Nuclear receptor subfamily 4 group A member 3 (Nr4a3), Mus musculus

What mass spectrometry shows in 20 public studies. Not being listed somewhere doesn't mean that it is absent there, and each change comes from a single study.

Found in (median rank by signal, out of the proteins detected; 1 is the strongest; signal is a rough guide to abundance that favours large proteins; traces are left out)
primary neurons  #1200 of 9200 (1 study)
cortical neurons  #2800 of 8600 (1 study)
CD8+ T cells  #2700 of 6800 (5 studies, 2400 to 4100)
CD4+ T cells  #3200 of 7100 (4 studies, 1700 to 5200)
activated splenocytes  #2900 of 5000 (1 study)
forebrain excitatory neurons  #2900 of 4700 (1 study)
lymph node T cells  #3800 of 7000 (1 study)

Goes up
Myc knockout vs control [splenic follicular B cells from mice, sorted and activated in culture with anti-IgM and IL-4 for 24 h]: 1.7x (n=3)
activated vs naive [primary B cells from mouse lymph nodes]: quantified only in Activated control (n=3)
anti-IgM + anti-CD40 (40 h) vs naive [B cells purified from lymph nodes of adult C57BL/6 mice]: quantified only in IgM + CD40 (n=3)
anti-IgM + anti-CD40 + IL-4 (40 h) vs naive [B cells purified from lymph nodes of adult C57BL/6 mice]: quantified only in IgM + CD40 + IL-4 (n=3)
anti-IgM + IL-4 (40 h) vs naive [B cells purified from lymph nodes of adult C57BL/6 mice]: quantified only in IgM + IL-4 (n=3)
FOXK1 overexpression vs empty vector, both activated with CD3/CD28 for 48 h [primary CD4+ T cells from mice transduced with a Foxk1 vector vs primary CD4+ T cells from mice transduced with an empty vector]: 1.5x (n=4)
CD3/CD28 activation for 24 h vs non-stimulated, empty vector [primary CD4+ T cells from mice transduced with an empty vector]: 4.1x (n=4)
CD3/CD28 activation for 48 h vs non-stimulated, empty vector [primary CD4+ T cells from mice transduced with an empty vector]: 2.1x (n=4)
CD3/CD28 stimulation for 48 h vs not stimulated, Foxk1 knockout [CD8+ T cells from wild-type mice]: quantified only in KO 48 h (n=4)
Usp30 knockout vs wild type, IL-2 maintained [in vitro activated cytotoxic T lymphocytes from mouse, maintained in IL-2]: 2.6x (n=4)
4.5 h anti-CD3 restimulation vs IL-2 only, wild type [in vitro activated cytotoxic T lymphocytes from mouse, maintained in IL-2]: 32x (n=4)
4.5 h anti-CD3 restimulation vs IL-2 only, Usp30 knockout [in vitro activated cytotoxic T lymphocytes from mouse, maintained in IL-2]: 15x (n=4)
TCR restimulation (4 h) vs unstimulated [cytotoxic CD8+ T cells (CTL) generated in culture from P14 TCR-transgenic mouse lymphocytes]: quantified only in TCR 4 h (n=3)
anti-CD3 restimulation (4.5 h) vs IL-2 maintained unstimulated, both untreated [mouse cytotoxic T lymphocytes (CD8+ effector T cells) expanded in culture]: 17x (n=4)
CpG vs mock [MutuDC dendritic cell line from mouse]: quantified only in CpG (n=3)
hypoxia vs normoxia, wild type [murine T cells]: 3.1x (n=4)

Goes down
cycloheximide vs none, during 4.5 h anti-CD3 restimulation, wild type [in vitro activated cytotoxic T lymphocytes from mouse, maintained in IL-2]: 39x (n=4)
cycloheximide vs none, during 4.5 h anti-CD3 restimulation, Usp30 knockout [in vitro activated cytotoxic T lymphocytes from mouse, maintained in IL-2]: 23x (n=4)
doxycycline (4.5 h) vs untreated, both restimulated with anti-CD3 [mouse cytotoxic T lymphocytes (CD8+ effector T cells) expanded in culture]: 3.3x (n=4)